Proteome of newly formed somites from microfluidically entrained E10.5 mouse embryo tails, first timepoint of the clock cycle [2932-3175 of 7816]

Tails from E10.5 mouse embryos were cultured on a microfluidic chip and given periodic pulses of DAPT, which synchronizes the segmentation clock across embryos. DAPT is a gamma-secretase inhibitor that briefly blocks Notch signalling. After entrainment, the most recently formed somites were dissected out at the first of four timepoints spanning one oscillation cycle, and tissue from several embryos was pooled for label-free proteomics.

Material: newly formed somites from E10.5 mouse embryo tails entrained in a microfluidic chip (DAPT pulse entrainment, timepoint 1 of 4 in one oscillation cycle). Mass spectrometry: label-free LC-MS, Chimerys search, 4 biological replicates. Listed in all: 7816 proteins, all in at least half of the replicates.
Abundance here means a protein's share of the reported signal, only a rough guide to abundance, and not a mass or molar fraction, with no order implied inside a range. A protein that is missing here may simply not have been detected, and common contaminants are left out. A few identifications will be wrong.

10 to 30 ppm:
- Activator of basal transcription 1 (Abt1)
- Peroxisomal acyl-coenzyme A oxidase 1 (Acox1)
- Beta-centractin (Actr1b)
- Alpha-fetoprotein (Afp)
- Succinate-semialdehyde dehydrogenase, mitochondrial (Aldh5a1)
- RNA demethylase ALKBH5 (Alkbh5)
- Amyloid-beta precursor protein (App)
- DCC-interacting protein 13-alpha (Appl1)
- Ariadne homolog 2 (Drosophila), isoform CRA_a (Arih2)
- ADP-ribosylation factor-like protein 1 (Arl1)
- ADP-ribosylation factor-like protein 2 (Arl2)
- Armadillo repeat containing 8, isoform CRA_b (Armc8)
- Splicing regulator ARVCF (Arvcf)
- Putative uncharacterized protein (Asah1)
- Histone chaperone ASF1B (Asf1b)
- ATP synthase F(0) complex subunit k, mitochondrial (Atp5mk)
- V-type proton ATPase 116 kDa subunit a 1 (Atp6v0a1)
- Copper-transporting ATPase 1 (Atp7a)
- Bromodomain adjacent to zinc finger domain protein 1A (Baz1a)
- 2-oxoisovalerate dehydrogenase subunit beta, mitochondrial (Bckdhb)
- D-beta-hydroxybutyrate dehydrogenase, mitochondrial (Bdh1)
- Mitotic checkpoint serine/threonine-protein kinase BUB1 beta (Bub1b)
- Protein CASC3 (Casc3)
- Coiled-coil domain-containing protein 12 (Ccdc12)
- Coiled-coil domain-containing protein 8 homolog (Ccdc8)
- Coiled-coil domain-containing protein 9 (Ccdc9)
- Cyclin-H (Ccnh)
- Borealin (Cdca8)
- Cadherin-5 (Cdh5)
- Cyclin-dependent kinase 13 (Cdk13)
- Cyclin-dependent kinase 7 (Cdk7)
- Cilia- and flagella-associated protein 20 (Cfap20)
- Mitochondrial intermembrane space import and assembly protein 40 (Chchd4)
- Cyclin-dependent kinases regulatory subunit 1 (Cks1b)
- Caseinolytic peptidase B protein homolog (Clpb)
- CCR4-NOT transcription complex subunit 10 (Cnot10)
- Conserved oligomeric Golgi complex subunit 4 (Cog4)
- Conserved oligomeric Golgi complex subunit 7 (Cog7)
- COMM domain-containing protein 2 (Commd2)
- Casein kinase I isoform epsilon (Csnk1e)
- CXXC finger 1 (PHD domain), isoform CRA_f (Cxxc1)
- CYFIP-related Rac1 interactor A (Cyria)
- Aspartate--tRNA ligase, mitochondrial (Dars2)
- DDB1- and CUL4-associated factor 1 (Dcaf1)
- Deoxycytidine kinase (Dck)
- dCTP pyrophosphatase 1 (Dctpp1)
- DCN1-like protein 5 (Dcun1d5)
- Microprocessor complex subunit DGCR8 (Dgcr8)
- Dihydroorotate dehydrogenase (quinone), mitochondrial (Dhodh)
- ATP-dependent RNA helicase DHX33 (Dhx33)
- Discs, large homolog 3 (Drosophila), isoform CRA_c (Dlg3)
- Dipeptidyl peptidase 9 (Dpp9)
- Early endosome antigen 1 (Eea1)
- EF-hand domain-containing protein D2 (Efhd2)
- EH-domain containing 4 (Ehd4)
- Echinoderm microtubule-associated protein-like 1 (Eml1)
- Endoplasmic reticulum aminopeptidase 1 (Erap1)
- Erbb2 interacting protein (Erbin)
- Enhancer trap locus 4 (Etl4)
- Acyl-CoA 6-desaturase (Fads2)
- Protein FAM107B (Fam107b)
- Protein FAM193B (Fam193b)
- Fatty acyl-CoA reductase 1 (Far1)
- F-box/LRR-repeat protein 19 (Fbxl19)
- F-box only protein 22 (Fbxo22)
- F-box only protein 30 (Fbxo30)
- MFLJ00416 protein (Fiz1)
- Flotillin-1 (Flot1)
- Putative uncharacterized protein (Fnta)
- FRY-like transcription coactivator (Fryl)
- Secreted frizzled-related protein 3 (Frzb)
- DNA replication complex GINS protein PSF3 (Gins3)
- Predicted gene 14399 (Gm14399)
- Guanine nucleotide-binding protein G(I)/G(S)/G(O) subunit gamma-2 (Gng2)
- Glucosamine-6-phosphate deaminase 1 (Gnpda1)
- Golgi integral membrane protein 4 (Golim4)
- Glycerol-3-phosphate dehydrogenase (Gpd1l)
- Protein-serine/threonine kinase (Grk2)
- GTP-binding protein 8 (Gtpbp8)
- Histone deacetylase 3 (Hdac3)
- Methyltransferase HEMK2 (Hemk2)
- Hippocalcin-like protein 1 (Hpcal1)
- HCLS1-binding protein 3 (Hs1bp3)
- Estradiol 17-beta-dehydrogenase 11 (Hsd17b11)
- HSPB1-associated protein 1 (Hspbap1)
- Huntingtin-interacting protein K (Hypk)
- Little elongation complex subunit 2 (Ice2)
- Interferon-induced transmembrane protein 2 (Ifitm2)
- Insulin-like growth factor 2 (Igf2)
- Integrator complex subunit 10 (Ints10)
- Pre-mRNA-splicing factor ISY1 homolog (Isy1)
- Inositol-tetrakisphosphate 1-kinase (Itpk1)
- BTB/POZ domain-containing protein KCTD12 (Kctd12)
- BTB/POZ domain-containing protein KCTD15 (Kctd15)
- Lysine-specific demethylase 3A (Kdm3a)
- Kelch-like ECH-associated protein 1 (Keap1)
- KH homology domain-containing protein 4 (Khdc4)
- Protein KTI12 homolog (Kti12)
- L antigen family, member 3 (Lage3)
- Galectin-1 (Lgals1)
- Lysophosphatidylcholine acyltransferase 1 (Lpcat1)
- Leucine-rich repeat flightless-interacting protein 1 (Lrrfip1)
- Latent-transforming growth factor beta-binding protein 1 (Ltbp1)
- m-AAA protease-interacting protein 1, mitochondrial (Maip1)
- Protein max (Max)
- Germinal-center associated nuclear protein (Mcm3ap)
- Malignant T-cell-amplified sequence 1 (Mcts1)
- Methyl-CpG-binding protein 2 (Mecp2)
- Mediator of RNA polymerase II transcription subunit 1 (Med1)
- N6-adenosine-methyltransferase subunit METTL3 (Mettl3)
- Mib1 protein (Mib1)
- Multiple PDZ domain protein (Mpdz)
- Large ribosomal subunit protein uL2m (Mrpl2)
- Large ribosomal subunit protein bL21m (Mrpl21)
- Large ribosomal subunit protein bL28m (Mrpl28)
- Small ribosomal subunit protein mS40 (Mrps18b)
- Small ribosomal subunit protein mS26 (Mrps26)
- DNA mismatch repair protein Msh3 (Msh3)
- Mitochondrial peptide methionine sulfoxide reductase (Msra)
- Mitochondrial amidoxime reducing component 2 (Mtarc2)
- NEDD4-binding protein 2 (N4bp2)
- NAD(P)H-hydrate epimerase (Naxe)
- Neuroblastoma-amplified sequence (Nbas)
- SH2/SH3 adapter protein Nck1 (Nck1)
- Nucleoporin NDC1 (Ndc1)
- Protein NDRG3 (Ndrg3)
- NADH dehydrogenase [ubiquinone] 1 alpha subcomplex subunit 2 (Ndufa2)
- NADH dehydrogenase [ubiquinone] 1 subunit C2 (Ndufc2)
- Nectin-2 (Nectin2)
- Negative elongation factor E (Nelfe)
- Nucleoside diphosphate kinase (Nme4)
- Glycylpeptide N-tetradecanoyltransferase 2 (Nmt2)
- Putative uncharacterized protein (Nop9)
- Nuclear speckle splicing regulatory protein 1 (Nsrp1)
- Bis(5'-nucleosyl)-tetraphosphatase [asymmetrical] (Nudt2)
- Origin recognition complex subunit 1 (Orc1)
- OTU domain-containing protein 6B (Otud6b)
- Putative uncharacterized protein (Oxa1l)
- Paralemmin A kinase anchor protein (Pakap)
- Membrane protein, palmitoylated 5 (MAGUK p55 subfamily member 5) (Pals1)
- Poly(A)-specific ribonuclease PARN (Parn)
- Alpha-parvin (Parva)
- Uncharacterized protein (Paxbp1)
- Pre-mRNA cleavage complex 2 protein Pcf11 (Pcf11)
- Protein-L-isoaspartate (D-aspartate) O-methyltransferase domain containing 1 (Pcmtd1)
- Retrotransposon-derived protein PEG10 (Peg10)
- Peroxisome biogenesis factor 10 (Pex10)
- Profilin-2 (Pfn2)
- Putative uncharacterized protein (Pias4)
- Phosphatidylinositol 3-kinase catalytic subunit type 3 (Pik3c3)
- Phosphatidylinositol 3 kinase, regulatory subunit, polypeptide 4, p150 (Pik3r4)
- Type 2 phosphatidylinositol 4,5-bisphosphate 4-phosphatase (Pip4p2)
- Pyruvate kinase (Pklr)
- Plakophilin-2 (Pkp2)
- Platelet-activating factor acetylhydrolase (Pla2g7)
- Protein PML (Pml)
- RNA-binding protein PNO1 (Pno1)
- DNA polymerase delta subunit 3 (Pold3)
- DNA-directed RNA polymerase II subunit RPB7 (Polr2g)
- DNA-directed RNA polymerase II subunit RPB9 (Polr2i)
- DNA-directed RNA polymerase III subunit RPC3 (Polr3c)
- Inorganic pyrophosphatase 2, mitochondrial (Ppa2)
- Periphilin 1, isoform CRA_a (Pphln1)
- Peptidyl-prolyl cis-trans isomerase C (Ppic)
- Peptidyl-prolyl cis-trans isomerase G (Ppig)
- Peptidyl-prolyl cis-trans isomerase-like 4 (Ppil4)
- Protein phosphatase 1A (Ppm1a)
- Protein phosphatase 1F (Ppm1f)
- Ribose-phosphate pyrophosphokinase 2 (Prps2)
- Proteasome assembly chaperone 2 (Psmg2)
- Tyrosine-protein phosphatase non-receptor type 9 (Ptpn9)
- PWWP domain-containing DNA repair factor 3A (Pwwp3a)
- Glutamine and serine-rich protein 1 (Qser1)
- Queuine tRNA-ribosyltransferase catalytic subunit 1 (Qtrt1)
- Rab GTPase-binding effector protein 1 (Rabep1)
- Rab GTPase-binding effector protein 2 (Rabep2)
- Ras association (RalGDS/AF-6) and pleckstrin homology domains 1 (Raph1)
- Probable arginine--tRNA ligase, mitochondrial (Rars2)
- MCG9666, isoform CRA_d (Rbm7)
- Receptor expression-enhancing protein (Reep5)
- DNA repair protein REV1 (Rev1)
- Mitochondrial Rho GTPase 1 (Rhot1)
- Mitochondrial Rho GTPase 2 (Rhot2)
- RILP-like protein 1 (Rilpl1)
- Receptor-interacting serine/threonine-protein kinase 2 (Ripk2)
- Ribonuclease H2 subunit C (Rnaseh2c)
- RNA polymerase II-associated protein 1 (Rpap1)
- Lysine-specific demethylase 9 (Rsbn1)
- Putative uncharacterized protein (Sall2)
- Histone deacetylase complex subunit SAP30 (Sap30)
- Selenocysteine lyase (Scly)
- Protein SCO2 homolog, mitochondrial (Sco2)
- SCY1-like protein 2 (Scyl2)
- Syndecan (Sdc1)
- Semaphorin-4C (Sema4c)
- Sentrin-specific protease 7 (Senp7)
- Septin-8 (Septin8)
- Serine/threonine-protein kinase SIK3 (Sik3)
- Small acidic protein (Smap)
- Serine/threonine-protein kinase SMG1 (Smg1)
- N-lysine methyltransferase SMYD2 (Smyd2)
- SPARC-like protein 1 (Sparcl1)
- Spastin (Spast)
- Kinetochore protein Spc24 (Spc24)
- Msx2-interacting protein (Spen)
- SPRY domain-containing protein 4 (Spryd4)
- Striatin-4 (Strn4)
- Syntaxin-5 (Stx5)
- Histone-lysine N-methyltransferase (Suv39h1)
- Transcription initiation factor TFIID subunit 9 (Taf9)
- Phosphatidate cytidylyltransferase, mitochondrial (Tamm41)
- Threonine--tRNA ligase, mitochondrial (Tars2)
- Transmembrane emp24 domain-containing protein 4 (Tmed4)
- Transmembrane protein 33 (Tmem33)
- MCG142017, isoform CRA_a (Tmtc3)
- Protein disulfide-isomerase TMX3 (Tmx3)
- Cdc42-interacting protein 4 (Trip10)
- Thyroid receptor-interacting protein 6 (Trip6)
- tRNA (adenine(58)-N(1))-methyltransferase non-catalytic subunit TRM6 (Trmt6)
- Tetraspanin-6 (Tspan6)
- Tetratricopeptide repeat protein 1 (Ttc1)
- TELO2-interacting protein 1 homolog (Tti1)
- Ubiquitin-conjugating enzyme E2 C (Ube2c)
- E3 ubiquitin-protein ligase UBR2 (Ubr2)
- Putative E3 ubiquitin-protein ligase UBR7 (Ubr7)
- Ubiquitin recognition factor in ER-associated degradation protein 1 (Ufd1)
- Vesicle-associated membrane protein 3 (Vamp3)
- Vacuolar protein sorting-associated protein 11 homolog (Vps11)
- RIKEN cDNA 9030624J02 gene (Vps35l)
- WW domain-containing adapter protein with coiled-coil (Wac)
- WD repeat-containing protein 26 (Wdr26)
- Tyrosine-protein kinase Yes (Yes1)
- Zinc finger C2HC domain-containing protein 1A (Zc2hc1a)
- AN1-type zinc finger protein 6 (Zfand6)
- Zinc finger, C3H1-type containing (Zfc3h1)
- Zinc finger homeobox protein 3 (Zfhx3)
- Zinc finger protein 106 (Zfp106)
- Zinc finger protein 428 (Zfp428)
- Zinc finger protein 532 (Zfp532)
- Putative uncharacterized protein (Zfp62)
- Zinc finger protein 644 (Zfp644)
- Zinc finger protein 706 (Zfp706)
- E3 ubiquitin-protein ligase ZNF598 (Znf598)
- Zinc finger protein 830 (Znf830)